Protein content of human peripheral blood CD14+ monocytes from non-pregnant and term-pregnant women [1-201 of 5829]

Monocytes were purified from the peripheral blood mononuclear cells of healthy women using CD14 magnetic beads. The donors were either not pregnant or at term (37 weeks or more) and awaiting an elective caesarean section. This page pools both groups to describe the protein make-up of circulating CD14+ monocytes. Monocytes are blood-borne innate immune cells that can become macrophages and are sensitive to their metabolic surroundings.

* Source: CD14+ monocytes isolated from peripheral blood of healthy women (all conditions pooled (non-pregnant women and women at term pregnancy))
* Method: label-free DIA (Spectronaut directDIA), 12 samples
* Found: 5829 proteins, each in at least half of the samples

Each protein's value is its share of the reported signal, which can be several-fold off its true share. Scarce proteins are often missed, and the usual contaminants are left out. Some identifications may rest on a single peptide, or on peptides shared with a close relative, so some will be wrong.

1. ACTB Actin, cytoplasmic 1: 6.5%
2. H4C1 Histone H4: 4%
3. S100A9 Protein S100-A9: 3.8%
4. S100A8 Protein S100-A8: 3.7%
5. H2BC17 Histone H2B type 1-O: 3.5%
6. H2AC6 Histone H2A type 1-C: 2.7%
7. MPO Myeloperoxidase: 2.5%
8. LCP1 Plastin-2: 1.7%
9. LYZ Lysozyme C: 1.6%
10. GAPDH Glyceraldehyde-3-phosphate dehydrogenase: 1.6%
11. VIM Vimentin: 1.6%
12. MYH9 Myosin-9: 1.5%
13. FLNA Filamin-A: 1.4%
14. PKM Pyruvate kinase PKM: 1.1%
15. ENO1 Alpha-enolase: 1.1%
16. PFN1 Profilin-1: 0.88%
17. TKT Transketolase: 0.74%
18. ANXA2 Annexin A2: 0.67%
19. PPIA Peptidyl-prolyl cis-trans isomerase A: 0.58%
20. YWHAZ 14-3-3 protein zeta/delta: 0.58%
21. PGK1 Phosphoglycerate kinase 1: 0.57%
22. ANXA1 Annexin A1: 0.56%
23. H3C1 Histone H3.1: 0.56%
24. ALDOA Fructose-bisphosphate aldolase A: 0.53%
25. ANXA6 Annexin A6: 0.53%
26. S100A4 Protein S100-A4: 0.5%
27. H1-5 Histone H1.5: 0.49%
28. MSN Moesin: 0.49%
29. MNDA Myeloid cell nuclear differentiation antigen: 0.48%
30. AHNAK Neuroblast differentiation-associated protein AHNAK: 0.46%
31. H2BC12 Histone H2B type 1-K: 0.46%
32. HSP90AA1 Heat shock protein HSP 90-alpha: 0.44%
33. H1-2 Histone H1.2: 0.42%
34. HSPA8 Heat shock cognate 71 kDa protein: 0.42%
35. IQGAP1 Ras GTPase-activating-like protein IQGAP1: 0.41%
36. TLN1 Talin-1: 0.41%
37. EEF1A1 Elongation factor 1-alpha 1: 0.4%
38. SERPINB1 Leukocyte elastase inhibitor: 0.39%
39. CALR Calreticulin: 0.38%
40. PLEC Plectin: 0.35%
41. CORO1A Coronin-1A: 0.34%
42. CFL1 Cofilin-1: 0.33%
43. RDX Radixin: 0.31%
44. GSTP1 Glutathione S-transferase P: 0.31%
45. PDIA3 Protein disulfide-isomerase A3: 0.3%
46. ITGB2 Integrin beta: 0.3%
47. TPI1 Triosephosphate isomerase: 0.29%
48. ARHGDIB Rho GDP-dissociation inhibitor 2: 0.29%
49. CAT Catalase: 0.28%
50. TALDO1 Transaldolase: 0.28%
51. P4HB Protein disulfide-isomerase: 0.28%
52. CTSG Cathepsin G: 0.27%
53. ELANE Neutrophil elastase: 0.27%
54. PGAM1 Phosphoglycerate mutase 1: 0.27%
55. SAMHD1 Deoxynucleoside triphosphate triphosphohydrolase SAMHD1: 0.27%
56. CAP1 Adenylyl cyclase-associated protein 1: 0.27%
57. HSP90B1 Endoplasmin: 0.26%
58. PGD 6-phosphogluconate dehydrogenase, decarboxylating: 0.26%
59. HSPA5 Endoplasmic reticulum chaperone BiP: 0.26%
60. ACTN1 Alpha-actinin-1: 0.25%
61. EEF2 Elongation factor 2: 0.24%
62. GPI Glucose-6-phosphate isomerase: 0.24%
63. ANXA5 Annexin A5: 0.23%
64. PRTN3 Myeloblastin: 0.23%
65. LMNB1 Lamin-B1: 0.23%
66. POTEJ POTE ankyrin domain family member J: 0.22%
67. LGALS1 Galectin-1: 0.22%
68. CLTC Clathrin heavy chain 1: 0.22%
69. TMSB4X Thymosin beta-4: 0.21%
70. VCL Vinculin: 0.21%
71. HSPA1A/HSPA1B Heat shock 70 kDa protein 1A: 0.21%
72. ATP5F1B ATP synthase F(1) complex subunit beta, mitochondrial: 0.2%
73. ITGAM Integrin alpha-M: 0.2%
74. MYL6 Myosin light polypeptide 6: 0.2%
75. HNRNPK Heterogeneous nuclear ribonucleoprotein K: 0.19%
76. MYL12B/MYL12A Myosin regulatory light chain 12B: 0.18%
77. PTPRC Receptor-type tyrosine-protein phosphatase C: 0.18%
78. ACTR3 Actin-related protein 3: 0.18%
79. CALM1/CALM2/CALM3 Calmodulin-1: 0.18%
80. GDI2 Rab GDP dissociation inhibitor beta: 0.17%
81. LDHA L-lactate dehydrogenase A chain: 0.17%
82. S100A6 Protein S100-A6: 0.17%
83. HSP90AB1 Heat shock protein HSP 90-beta: 0.17%
84. TUBB4B Tubulin beta-4B chain: 0.17%
85. CAPG Macrophage-capping protein: 0.16%
86. PSME1 Proteasome activator complex subunit 1: 0.16%
87. HNRNPA2B1 Heterogeneous nuclear ribonucleoproteins A2/B1: 0.16%
88. CANX Calnexin: 0.16%
89. ACTN4 Alpha-actinin-4: 0.16%
90. EIF3A Eukaryotic translation initiation factor 3 subunit A: 0.15%
91. CLIC1 Chloride intracellular channel protein 1: 0.15%
92. LTA4H Leukotriene A-4 hydrolase: 0.15%
93. NME1-NME2 Nucleoside diphosphate kinase: 0.14%
94. LDHB L-lactate dehydrogenase B chain: 0.14%
95. MDH2 Malate dehydrogenase, mitochondrial: 0.14%
96. FERMT3 Fermitin family homolog 3: 0.13%
97. UBA1 Ubiquitin-like modifier-activating enzyme 1: 0.13%
98. AK2 Adenylate kinase 2, mitochondrial: 0.13%
99. TPM4 Tropomyosin alpha-4 chain: 0.13%
100. VCP Transitional endoplasmic reticulum ATPase: 0.13%
101. DEFA3 Neutrophil defensin 3: 0.13%
102. VN1R2 Vomeronasal type-1 receptor 2: 0.13%
103. RHOA Transforming protein RhoA: 0.13%
104. HNRNPC Heterogeneous nuclear ribonucleoproteins C1/C2: 0.12%
105. HMGB2 High mobility group protein B2: 0.12%
106. DYNC1H1 Cytoplasmic dynein 1 heavy chain 1: 0.12%
107. GANAB Neutral alpha-glucosidase AB: 0.12%
108. CTSD Cathepsin D: 0.12%
109. TUBA1A Tubulin alpha-1A chain: 0.12%
110. ARPC2 Actin-related protein 2/3 complex subunit 2: 0.12%
111. NCL Nucleolin: 0.12%
112. SLC25A6 ADP/ATP translocase 3: 0.12%
113. CES1 Liver carboxylesterase 1: 0.12%
114. LRRC59 Leucine-rich repeat-containing protein 59: 0.11%
115. PRDX1 Peroxiredoxin-1: 0.11%
116. ACTR2 Actin-related protein 2: 0.11%
117. PPIB Peptidyl-prolyl cis-trans isomerase B: 0.11%
118. YWHAB 14-3-3 protein beta/alpha: 0.11%
119. GNAI2 Guanine nucleotide-binding protein G(i) subunit alpha-2: 0.11%
120. TYMP Thymidine phosphorylase: 0.1%
121. DPYSL2 Dihydropyrimidinase-related protein 2: 0.1%
122. COTL1 Coactosin-like protein: 0.1%
123. HSPA9 Stress-70 protein, mitochondrial: 0.1%
124. HNRNPA1 Heterogeneous nuclear ribonucleoprotein A1: 0.1%
125. EIF4A1 Eukaryotic initiation factor 4A-I: 0.1%
126. YWHAE 14-3-3 protein epsilon: 0.1%
127. ARPC1B Actin-related protein 2/3 complex subunit 1B: 0.099%
128. AZU1 Azurocidin: 0.098%
129. TPM3 Tropomyosin alpha-3 chain: 0.097%
130. CAPZB F-actin-capping protein subunit beta: 0.095%
131. RPS27A Ubiquitin-ribosomal protein eS31 fusion protein: 0.094%
132. PRKDC DNA-dependent protein kinase catalytic subunit: 0.093%
133. MACROH2A1 Core histone macro-H2A.1: 0.093%
134. RNH1 Ribonuclease inhibitor: 0.093%
135. H3-7 Histone H3-7: 0.092%
136. ENO2 Gamma-enolase: 0.091%
137. ACADVL Very long-chain specific acyl-CoA dehydrogenase, mitochondrial: 0.09%
138. HMGB1 High mobility group protein B1: 0.09%
139. GCA Grancalcin: 0.089%
140. IDH1 Isocitrate dehydrogenase [NADP] cytoplasmic: 0.089%
141. WDR1 WD repeat-containing protein 1: 0.086%
142. RAP1B Ras-related protein Rap-1b: 0.086%
143. CAPZA1 F-actin-capping protein subunit alpha-1: 0.085%
144. GSN Gelsolin: 0.085%
145. HK3 Hexokinase-3: 0.085%
146. RAC1 Ras-related C3 botulinum toxin substrate 1: 0.085%
147. PMM2 Phosphomannomutase 2: 0.084%
148. XRCC6 X-ray repair cross-complementing protein 6: 0.084%
149. ATP5F1A ATP synthase F(1) complex subunit alpha, mitochondrial: 0.083%
150. MDH1 Malate dehydrogenase, cytoplasmic: 0.083%
151. G6PD Glucose-6-phosphate 1-dehydrogenase: 0.082%
152. CYRIB CYFIP-related Rac1 interactor B: 0.081%
153. NCF2 Neutrophil cytosol factor 2: 0.08%
154. EFHD2 EF-hand domain-containing protein D2: 0.08%
155. PTPN6 Tyrosine-protein phosphatase non-receptor type 6: 0.08%
156. GSTO1 Glutathione S-transferase omega-1: 0.079%
157. NAGK N-acetyl-D-glucosamine kinase: 0.079%
158. RPN1 Dolichyl-diphosphooligosaccharide--protein glycosyltransferase subunit 1: 0.079%
159. PDIA6 Protein disulfide-isomerase A6: 0.078%
160. ARHGDIA Rho GDP-dissociation inhibitor 1: 0.078%
161. ALDH2 Aldehyde dehydrogenase, mitochondrial: 0.077%
162. RACK1 Small ribosomal subunit protein RACK1: 0.077%
163. CAPN1 Calpain-1 catalytic subunit: 0.076%
164. GPX1 Glutathione peroxidase 1: 0.075%
165. PRDX6 Peroxiredoxin-6: 0.075%
166. HNRNPU Heterogeneous nuclear ribonucleoprotein U: 0.075%
167. EEF1G Elongation factor 1-gamma: 0.075%
168. HNRNPD Heterogeneous nuclear ribonucleoprotein D0: 0.075%
169. HNRNPR Heterogeneous nuclear ribonucleoprotein R: 0.073%
170. SERPINB8 Serpin B8: 0.073%
171. SND1 Staphylococcal nuclease domain-containing protein 1: 0.072%
172. ARPC4 Actin-related protein 2/3 complex subunit 4: 0.071%
173. IQGAP2 Ras GTPase-activating-like protein IQGAP2: 0.07%
174. DDX39B Spliceosome RNA helicase DDX39B: 0.07%
175. ACLY ATP-citrate synthase: 0.07%
176. XRCC5 X-ray repair cross-complementing protein 5: 0.07%
177. HK1 Hexokinase-1: 0.07%
178. SNU13 Ribonucloprotein: 0.07%
179. ARPC5 Actin-related protein 2/3 complex subunit 5: 0.069%
180. RAB11B Ras-related protein Rab-11B: 0.069%
181. WARS1 Tryptophan--tRNA ligase, cytoplasmic: 0.069%
182. SLC25A3 Solute carrier family 25 member 3: 0.069%
183. SERPINA1 Alpha-1-antitrypsin: 0.068%
184. PDIA4 Protein disulfide-isomerase A4: 0.068%
185. HNRNPA3 Heterogeneous nuclear ribonucleoprotein A3: 0.067%
186. CTSS Cathepsin S: 0.067%
187. ERP29 Endoplasmic reticulum resident protein 29: 0.067%
188. LTF Lactotransferrin: 0.067%
189. NPM1 Nucleophosmin: 0.067%
190. FCN1 Ficolin-1: 0.067%
191. PYCARD Apoptosis-associated speck-like protein containing a CARD: 0.067%
192. PCBP1 Poly(rC)-binding protein 1: 0.066%
193. RAB7A Ras-related protein Rab-7a: 0.066%
194. ILF3 Interleukin enhancer-binding factor 3: 0.065%
195. SFPQ Splicing factor, proline- and glutamine-rich: 0.065%
196. LRP1 Prolow-density lipoprotein receptor-related protein 1: 0.063%
197. CCT8 T-complex protein 1 subunit theta: 0.063%
198. LRRK2 Leucine-rich repeat serine/threonine-protein kinase 2: 0.062%
199. MVP Major vault protein: 0.062%
200. SH3BGRL Adapter SH3BGRL: 0.061%
201. ARF1 ADP-ribosylation factor 1: 0.061%

The most abundant proteins are typical of a myeloid cell: cytoplasmic actin and actin-binding proteins (plastin-2, filamin-A, moesin, coronin-1A), the calprotectin pair S100-A8 and S100-A9, lysozyme, myeloperoxidase and leukocyte elastase inhibitor, alongside core histones and glycolytic enzymes such as GAPDH, pyruvate kinase and alpha-enolase. Myeloperoxidase and the S100 proteins are also very abundant in neutrophils, so a small granulocyte carryover from bead isolation cannot be ruled out. Values are each protein's share of the total signal, not absolute amounts.